Title: DG 37:3

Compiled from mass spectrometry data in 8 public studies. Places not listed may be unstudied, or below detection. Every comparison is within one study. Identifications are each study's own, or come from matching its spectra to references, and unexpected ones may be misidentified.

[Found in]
  blood plasma (Homo sapiens) | 2 studies
  Huh7 cells (Homo sapiens) | 1 study
  liver (Homo sapiens) | 1 study
  epididymal adipose tissue (Mus musculus) | 1 study
  liver (Mus musculus) | 1 study
  skeletal muscle (Mus musculus) | 1 study
  inguinal adipose tissue (Mus musculus) | 1 study
  perigonadal adipose tissue (Mus musculus) | 1 study
  blood plasma (Rattus norvegicus) | 1 study
  supraspinatus muscle (Rattus norvegicus) | 1 study